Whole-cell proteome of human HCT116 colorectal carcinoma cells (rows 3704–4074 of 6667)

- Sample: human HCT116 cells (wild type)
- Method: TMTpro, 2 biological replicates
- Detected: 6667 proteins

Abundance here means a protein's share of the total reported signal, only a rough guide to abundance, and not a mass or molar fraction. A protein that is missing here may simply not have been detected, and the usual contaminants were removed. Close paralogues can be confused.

gene	protein name	share (ppm)
SRCAP	Helicase SRCAP	49
NAA20	N-alpha-acetyltransferase 20	49
DYM	Dymeclin	49
DR1	Protein Dr1	49
GTF2H1	General transcription factor IIH subunit 1	49
VPS11	Vacuolar protein sorting-associated protein 11 homolog	49
PDRG1	p53 and DNA damage-regulated protein 1	49
USP28	Ubiquitin carboxyl-terminal hydrolase 28	49
NEDD4L	E3 ubiquitin-protein ligase NEDD4-like	49
PTPN9	Tyrosine-protein phosphatase non-receptor type 9	49
CNOT7	CCR4-NOT transcription complex subunit 7	49
GNAQ	Guanine nucleotide-binding protein G(q) subunit alpha	49
SPG7	Mitochondrial inner membrane m-AAA protease component paraplegin	49
TEX264	Testis-expressed protein 264	49
CTBP2	C-terminal-binding protein 2	49
BOD1L1	Biorientation of chromosomes in cell division protein 1-like 1	49
RIOK2	Serine/threonine-protein kinase RIO2	49
COBLL1	Cordon-bleu protein-like 1	49
PGRMC2	Membrane-associated progesterone receptor component 2	49
HGH1	Protein HGH1 homolog	49
TNFAIP8	Tumor necrosis factor alpha-induced protein 8	48
ACTR5	Actin-related protein 5	48
TSEN54	tRNA-splicing endonuclease subunit Sen54	48
SNX17	Sorting nexin-17	48
AGPAT2	1-acyl-sn-glycerol-3-phosphate acyltransferase beta	48
PBXIP1	Pre-B-cell leukemia transcription factor-interacting protein 1	48
IAH1	Isoamyl acetate-hydrolyzing esterase 1 homolog	48
ITGA2	Integrin alpha-2	48
ARFGEF3	Brefeldin A-inhibited guanine nucleotide-exchange protein 3	48
MCC	Colorectal mutant cancer protein	48
FXN	Frataxin, mitochondrial	48
IBTK	Inhibitor of Bruton tyrosine kinase	48
MLST8	Target of rapamycin complex subunit LST8	48
BCL2L1	Bcl-2-like protein 1	48
GLRX	Glutaredoxin-1	48
RAP2B	Ras-related protein Rap-2b	48
PPP1R14B	Protein phosphatase 1 regulatory subunit 14B	48
AKAP11	A-kinase anchor protein 11	48
RMI1	RecQ-mediated genome instability protein 1	48
TMEM192	Transmembrane protein 192	48
ANO10	Anoctamin-10	48
RILPL1	RILP-like protein 1	48
PINX1	PIN2/TERF1-interacting telomerase inhibitor 1	48
SYNJ2	Synaptojanin-2	48
ECT2	Protein ECT2	48
HIRIP3	HIRA-interacting protein 3	48
RHOT1	Mitochondrial Rho GTPase 1	48
BLTP3B	Bridge-like lipid transfer protein family member 3B	48
SEC11C	Signal peptidase complex catalytic subunit SEC11C	48
RPS27	Small ribosomal subunit protein eS27	48
CGGBP1	CGG triplet repeat-binding protein 1	48
SMURF2	E3 ubiquitin-protein ligase SMURF2	48
RLIG1	RNA ligase 1	48
RAB5A	Ras-related protein Rab-5A	48
M6PR	Cation-dependent mannose-6-phosphate receptor	48
SPOUT1	28S rRNA (uridine-N(3))-methyltransferase	48
CRIP1	Cysteine-rich protein 1	47
TTC5	Tetratricopeptide repeat protein 5	47
PACS1	Phosphofurin acidic cluster sorting protein 1	47
CDK4	Cyclin-dependent kinase 4	47
HEBP1	Heme-binding protein 1	47
CSRP1	Cysteine and glycine-rich protein 1	47
ACTR8	Actin-related protein 8	47
H6PD	GDH/6PGL endoplasmic bifunctional protein	47
VAMP7	Vesicle-associated membrane protein 7	47
MRPL35	Large ribosomal subunit protein bL35m	47
CLK3	Dual specificity protein kinase CLK3	47
SLC30A1	Proton-coupled zinc antiporter SLC30A1	47
CYB5R4	Cytochrome b5 reductase 4	47
MAPKAPK2	MAP kinase-activated protein kinase 2	47
CBX4	E3 SUMO-protein ligase CBX4	47
EXOC6	Exocyst complex component 6	47
ADSS1	Adenylosuccinate synthetase isozyme 1	47
MPHOSPH6	M-phase phosphoprotein 6	47
CAMKK2	Calcium/calmodulin-dependent protein kinase kinase 2	47
PKP4	Plakophilin-4	47
PIN4	Peptidyl-prolyl cis-trans isomerase NIMA-interacting 4	47
MTX3	Metaxin-3	47
NRDE2	Nuclear exosome regulator NRDE2	47
ORC1	Origin recognition complex subunit 1	47
RWDD4	RWD domain-containing protein 4	47
YTHDC1	YTH domain-containing protein 1	47
PUS7L	Pseudouridylate synthase PUS7L	47
TRUB2	Pseudouridylate synthase TRUB2, mitochondrial	47
FNDC3B	Fibronectin type III domain-containing protein 3B	47
PFKFB3	6-phosphofructo-2-kinase/fructose-2,6-bisphosphatase 3	47
TAF1	Transcription initiation factor TFIID subunit 1	47
OARD1	ADP-ribose glycohydrolase OARD1	47
RAB5B	Ras-related protein Rab-5B	47
COMMD10	COMM domain-containing protein 10	47
GPAT4	Glycerol-3-phosphate acyltransferase 4	47
NMRAL1	NmrA-like family domain-containing protein 1	46
UQCC1	Ubiquinol-cytochrome c reductase complex assembly factor 1	46
MARCKSL1	MARCKS-related protein	46
MAP2K7	Dual specificity mitogen-activated protein kinase kinase 7	46
HABP4	Intracellular hyaluronan-binding protein 4	46
CDK8	Cyclin-dependent kinase 8	46
ATP11C	Phospholipid-transporting ATPase IG	46
MAP4K5	Mitogen-activated protein kinase kinase kinase kinase 5	46
ALG11	GDP-Man:Man(3)GlcNAc(2)-PP-Dol alpha-1,2-mannosyltransferase	46
RALGAPA1	Ral GTPase-activating protein subunit alpha-1	46
EIF4E2	Eukaryotic translation initiation factor 4E type 2	46
SMARCA2	SWI/SNF-related matrix-associated actin-dependent regulator of chromatin subfamily A member 2	46
PSMD9	26S proteasome non-ATPase regulatory subunit 9	46
SSH1	Protein phosphatase Slingshot homolog 1	46
SLC25A20	Mitochondrial carnitine/acylcarnitine carrier protein	46
RIMOC1	RAB7A-interacting MON1-CCZ1 complex subunit 1	46
MAPRE2	Microtubule-associated protein RP/EB family member 2	46
SLC39A6	Zinc transporter ZIP6	46
CEPT1	Choline/ethanolaminephosphotransferase 1	46
HOOK3	Protein Hook homolog 3	46
POLG	DNA polymerase subunit gamma-1	46
TEX2	Testis-expressed protein 2	46
PTCD1	Pentatricopeptide repeat-containing protein 1, mitochondrial	46
ASF1A	Histone chaperone ASF1A	46
LRRC58	Leucine-rich repeat-containing protein 58	46
DTWD1	tRNA-uridine aminocarboxypropyltransferase 1	46
LRRC8A	Volume-regulated anion channel subunit LRRC8A	46
IFT74	Intraflagellar transport protein 74 homolog	46
TMEM205	Transmembrane protein 205	46
PTPN2	Tyrosine-protein phosphatase non-receptor type 2	46
FBXO30	F-box only protein 30	46
OSBPL10	Oxysterol-binding protein-related protein 10	46
PRPF39	Pre-mRNA-processing factor 39	46
ATPAF2	ATP synthase mitochondrial F1 complex assembly factor 2	46
SETX	Probable helicase senataxin	46
MADD	MAP kinase-activating death domain protein	46
POLR2L	DNA-directed RNA polymerases I, II, and III subunit RPABC5	46
KIAA1143	Uncharacterized protein KIAA1143	46
INTS14	Integrator complex subunit 14	46
PPP1R37	Protein phosphatase 1 regulatory subunit 37	46
ERCC4	DNA repair endonuclease XPF	46
RBIS	Ribosomal biogenesis factor	46
ARL6IP4	ADP-ribosylation factor-like protein 6-interacting protein 4	45
HERC1	Probable E3 ubiquitin-protein ligase HERC1	45
RAB9A	Ras-related protein Rab-9A	45
NOL8	Nucleolar protein 8	45
GRK2	Beta-adrenergic receptor kinase 1	45
ACTR1A	Alpha-centractin	45
NCK1	SH2/SH3 adapter protein NCK1	45
CWC15	Spliceosome-associated protein CWC15 homolog	45
EMC2	ER membrane protein complex subunit 2	45
STK38L	Serine/threonine-protein kinase 38-like	45
ZBTB41	Zinc finger and BTB domain-containing protein 41	45
DOHH	Deoxyhypusine hydroxylase	45
PPP1R18	Phostensin	45
FOXK2	Forkhead box protein K2	45
NUDT1	Oxidized purine nucleoside triphosphate hydrolase	45
FOSL1	Fos-related antigen 1	45
CASP6	Caspase-6	45
MRPL43	Large ribosomal subunit protein mL43	45
UBE2H	Ubiquitin-conjugating enzyme E2 H	45
IKBKB	Inhibitor of nuclear factor kappa-B kinase subunit beta	45
MFAP1	Microfibrillar-associated protein 1	45
TARS2	Threonine--tRNA ligase, mitochondrial	45
HPF1	Histone PARylation factor 1	45
SCAMP4	Secretory carrier-associated membrane protein 4	45
MACROD1	ADP-ribose glycohydrolase MACROD1	45
BAX	Apoptosis regulator BAX	45
TLCD1	TLC domain-containing protein 1	45
NDUFAF5	Arginine-hydroxylase NDUFAF5, mitochondrial	44
MYCBP	c-Myc-binding protein	44
NHSL3	NHS-like protein 3	44
ZNF787	Zinc finger protein 787	44
WDTC1	WD and tetratricopeptide repeats protein 1	44
STK10	Serine/threonine-protein kinase 10	44
TAPBP	Tapasin	44
GDAP1	Ganglioside-induced differentiation-associated protein 1	44
NRAS	GTPase NRas	44
GTF2A1	Transcription initiation factor IIA subunit 1	44
AVEN	Cell death regulator Aven	44
TIMM21	Mitochondrial import inner membrane translocase subunit Tim21	44
TMEM147	BOS complex subunit TMEM147	44
GCLM	Glutamate--cysteine ligase regulatory subunit	44
CDK16	Cyclin-dependent kinase 16	44
RIPK2	Receptor-interacting serine/threonine-protein kinase 2	44
GPR107	Protein GPR107	44
TRABD	TraB domain-containing protein	44
CELF1	CUGBP Elav-like family member 1	44
WDFY3	WD repeat and FYVE domain-containing protein 3	44
ERGIC1	Endoplasmic reticulum-Golgi intermediate compartment protein 1	44
DHRS11	Dehydrogenase/reductase SDR family member 11	44
SPC25	Kinetochore protein Spc25	44
SLAIN2	SLAIN motif-containing protein 2	44
ZWINT	Outer kinetochore KNL1 complex subunit ZWINT	44
EZH2	Histone-lysine N-methyltransferase EZH2	44
SCRN2	Secernin-2	44
FTH1	Ferritin heavy chain	44
POLD2	DNA polymerase delta subunit 2	44
ALS2	Alsin	44
CXADR	Coxsackievirus and adenovirus receptor	43
PPM1F	Protein phosphatase 1F	43
ASPSCR1	Tether containing UBX domain for GLUT4	43
DICER1	Endoribonuclease Dicer	43
SEPTIN3	Neuronal-specific septin-3	43
ADI1	Acireductone dioxygenase	43
TMEM68	DGAT1/2-independent enzyme synthesizing storage lipids	43
CHPF	Chondroitin sulfate synthase 2	43
NDUFB1	NADH dehydrogenase [ubiquinone] 1 beta subcomplex subunit 1	43
ANKZF1	tRNA endonuclease ANKZF1	43
ADAM15	Disintegrin and metalloproteinase domain-containing protein 15	43
RPP25L	Ribonuclease P protein subunit p25-like protein	43
MOCS3	Adenylyltransferase and sulfurtransferase MOCS3	43
MROH1	Maestro heat-like repeat-containing protein family member 1	43
NDUFA13	NADH dehydrogenase [ubiquinone] 1 alpha subcomplex subunit 13	43
EMD	Emerin	43
ADAM9	Disintegrin and metalloproteinase domain-containing protein 9	43
KITLG	Kit ligand	43
NANP	N-acylneuraminate-9-phosphatase	43
MGST3	Glutathione S-transferase 3, mitochondrial	43
BACC1	BPTF-associated chromatin complex component 1	43
PHKB	Phosphorylase b kinase regulatory subunit beta	43
GLRX5	Glutaredoxin-related protein 5, mitochondrial	43
ELP4	Elongator complex protein 4	43
CSRP2	Cysteine and glycine-rich protein 2	43
TRIM2	Tripartite motif-containing protein 2	43
ARL5A	ADP-ribosylation factor-like protein 5A	43
ADPRS	ADP-ribosylhydrolase ARH3	43
NMT2	Glycylpeptide N-tetradecanoyltransferase 2	43
TOM1L1	TOM1-like protein 1	43
ADISSP	Adipose-secreted signaling protein	43
PNPO	Pyridoxine-5'-phosphate oxidase	43
H2AC25	Histone H2A type 3	43
LPP	Lipoma-preferred partner	43
RAVER2	Ribonucleoprotein PTB-binding 2	42
HNRNPH2	Heterogeneous nuclear ribonucleoprotein H2	42
BABAM2	BRISC and BRCA1-A complex member 2	42
TRAM1	Translocating chain-associated membrane protein 1	42
CDK5RAP1	Mitochondrial tRNA methylthiotransferase CDK5RAP1	42
ESCO2	N-acetyltransferase ESCO2	42
BRCA1	Breast cancer type 1 susceptibility protein	42
GCFC2	Intron Large complex component GCFC2	42
MARS2	Methionine--tRNA ligase, mitochondrial	42
MID1IP1	Mid1-interacting protein 1	42
ECSIT	Evolutionarily conserved signaling intermediate in Toll pathway, mitochondrial	42
GMPR2	GMP reductase 2	42
MAP4K3	Mitogen-activated protein kinase kinase kinase kinase 3	42
DAGLB	Diacylglycerol lipase-beta	42
FYTTD1	UAP56-interacting factor	42
PIGK	GPI-anchor transamidase	42
RER1	Protein RER1	42
PTPMT1	Phosphatidylglycerophosphatase and protein-tyrosine phosphatase 1	42
PCYT1A	Choline-phosphate cytidylyltransferase A	42
LPCAT2	Lysophosphatidylcholine acyltransferase 2	42
DUS1L	tRNA-dihydrouridine(16/17) synthase [NAD(P)(+)]-like	42
GSTZ1	Maleylacetoacetate isomerase	42
ARPIN	Arpin	42
TACO1	Translational activator of cytochrome c oxidase 1	42
DCAF8	DDB1- and CUL4-associated factor 8	42
PAM16	Mitochondrial import inner membrane translocase subunit TIM16	42
TSPAN6	Tetraspanin-6	42
GRPEL2	GrpE protein homolog 2, mitochondrial	42
JMJD6	Bifunctional arginine demethylase and lysyl-hydroxylase JMJD6	42
HAGH	Hydroxyacylglutathione hydrolase, mitochondrial	42
ZNF326	DBIRD complex subunit ZNF326	42
MRS2	Magnesium transporter MRS2 homolog, mitochondrial	42
GIT2	ARF GTPase-activating protein GIT2	42
NCOA7	Nuclear receptor coactivator 7	42
TRIM3	Tripartite motif-containing protein 3	42
ARL6	ADP-ribosylation factor-like protein 6	42
CBR4	3-oxoacyl-[acyl-carrier-protein] reductase	42
UAP1L1	UDP-N-acetylhexosamine pyrophosphorylase-like protein 1	42
HMOX1	Heme oxygenase 1	42
CDK5RAP2	CDK5 regulatory subunit-associated protein 2	42
USP3	Ubiquitin carboxyl-terminal hydrolase 3	42
PLK1	Serine/threonine-protein kinase PLK1	42
PWP1	Periodic tryptophan protein 1 homolog	42
GLIPR2	Golgi-associated plant pathogenesis-related protein 1	41
TARS3	Threonine--tRNA ligase 2, cytoplasmic	41
MYH15	Myosin-15	41
NUDT19	Acyl-coenzyme A diphosphatase NUDT19	41
STOM	Stomatin	41
TRAF6	TNF receptor-associated factor 6	41
MRPL48	Large ribosomal subunit protein mL48	41
SNRPB2	U2 small nuclear ribonucleoprotein B''	41
NDUFB6	NADH dehydrogenase [ubiquinone] 1 beta subcomplex subunit 6	41
NIPSNAP3A	Protein NipSnap homolog 3A	41
CRLF3	Cytokine receptor-like factor 3	41
TRAPPC2B	Trafficking protein particle complex subunit 2B	41
TRIM56	E3 ubiquitin-protein ligase TRIM56	41
SEPTIN6	Septin-6	41
COQ3	Ubiquinone biosynthesis O-methyltransferase, mitochondrial	41
ZNG1C	Zinc-regulated GTPase metalloprotein activator 1C	41
RAB35	Ras-related protein Rab-35	41
SIN3B	Paired amphipathic helix protein Sin3b	41
MIDEAS	Mitotic deacetylase-associated SANT domain protein	41
WDR89	WD repeat-containing protein 89	41
TNFAIP2	Tumor necrosis factor alpha-induced protein 2	41
NUSAP1	Nucleolar and spindle-associated protein 1	41
MTRES1	Mitochondrial transcription rescue factor 1	41
R3HCC1	R3H and coiled-coil domain-containing protein 1	41
UNC13B	Protein unc-13 homolog B	41
VPS13B	Intermembrane lipid transfer protein VPS13B	41
TERF2IP	Telomeric repeat-binding factor 2-interacting protein 1	41
ATP11B	Phospholipid-transporting ATPase IF	41
PRAF2	PRA1 family protein 2	41
TGOLN2	Trans-Golgi network integral membrane protein 2	41
ATP6AP2	Renin receptor	41
COQ8B	Atypical kinase COQ8B, mitochondrial	41
TOR1B	Torsin-1B	41
EYA3	Protein phosphatase EYA3	41
LNPK	Endoplasmic reticulum junction formation protein lunapark	41
SFXN2	Sideroflexin-2	41
HTRA2	Serine protease HTRA2, mitochondrial	41
SPC24	Kinetochore protein Spc24	41
RABGEF1	Rab5 GDP/GTP exchange factor	41
TUT7	Terminal uridylyltransferase 7	41
DDX19B	ATP-dependent RNA helicase DDX19B	41
HACD2	Very-long-chain (3R)-3-hydroxyacyl-CoA dehydratase 2	40
SLC38A2	Sodium-coupled neutral amino acid symporter 2	40
RUSF1	RUS family member 1	40
SETD1A	Histone-lysine N-methyltransferase SETD1A	40
MTARC2	Mitochondrial amidoxime reducing component 2	40
RPAIN	RPA-interacting protein	40
SULT1A4	Sulfotransferase 1A4	40
TAF4	Transcription initiation factor TFIID subunit 4	40
DMAC2L	ATP synthase subunit s, mitochondrial	40
PAPOLG	Poly(A) polymerase gamma	40
FN3K	Fructosamine-3-kinase	40
SETD2	Histone-lysine N-methyltransferase SETD2	40
GPR89B	Golgi pH regulator B	40
GNAI3	Guanine nucleotide-binding protein G(i) subunit alpha-3	40
ZNF277	Zinc finger protein 277	40
DAPK3	Death-associated protein kinase 3	40
NBEAL2	Neurobeachin-like protein 2	40
ZWILCH	Protein zwilch homolog	40
TRMT2A	tRNA (uracil-5-)-methyltransferase homolog A	40
MED25	Mediator of RNA polymerase II transcription subunit 25	40
ABHD12	Lysophosphatidylserine lipase ABHD12	40
CNTNAP1	Contactin-associated protein 1	40
MARCKS	Myristoylated alanine-rich C-kinase substrate	40
ARL2BP	ADP-ribosylation factor-like protein 2-binding protein	40
KAT7	Histone acetyltransferase KAT7	40
CTU1	Cytoplasmic tRNA 2-thiolation protein 1	40
TMEM65	Transmembrane protein 65	40
EGFL7	Epidermal growth factor-like protein 7	40
MCRIP1	Mapk-regulated corepressor-interacting protein 1	40
MICALL1	MICAL-like protein 1	40
PKP2	Plakophilin-2	40
SMIM20	Small integral membrane protein 20	40
PI4KB	Phosphatidylinositol 4-kinase beta	40
DNAJC21	DnaJ homolog subfamily C member 21	40
SLC25A17	Peroxisomal membrane protein PMP34	40
RBBP9	Serine hydrolase RBBP9	39
NUMB	Protein numb homolog	39
KATNA1	Katanin p60 ATPase-containing subunit A1	39
CREBBP	CREB-binding protein	39
PSMG3	Proteasome assembly chaperone 3	39
VKORC1	Vitamin K epoxide reductase complex subunit 1	39
MAEA	E3 ubiquitin-protein transferase MAEA	39
HECTD3	E3 ubiquitin-protein ligase HECTD3	39
CLNS1A	Methylosome subunit pICln	39
MOSPD2	Motile sperm domain-containing protein 2	39
MTMR14	Phosphatidylinositol-3,5-bisphosphate 3-phosphatase MTMR14	39
WIPF2	WAS/WASL-interacting protein family member 2	39
MRPS11	Small ribosomal subunit protein uS11m	39
NPC2	NPC intracellular cholesterol transporter 2	39
NDUFAF1	Complex I intermediate-associated protein 30, mitochondrial	39
IBA57	Iron-sulfur cluster assembly factor IBA57, mitochondrial	39
OTUD4	OTU domain-containing protein 4	39
TTK	Dual specificity protein kinase TTK	39
ATOX1	Copper transport protein ATOX1	39
SH3BGRL3	SH3 domain-binding glutamic acid-rich-like protein 3	39
DHX35	Probable ATP-dependent RNA helicase DHX35	39
IRAK4	Interleukin-1 receptor-associated kinase 4	39
PARD6B	Partitioning defective 6 homolog beta	39
PHLDB2	Pleckstrin homology-like domain family B member 2	39
NPRL3	GATOR1 complex protein NPRL3	39
OTUD7B	OTU domain-containing protein 7B	39
KDM1B	Lysine-specific histone demethylase 2	39
ARAF	Serine/threonine-protein kinase A-Raf	39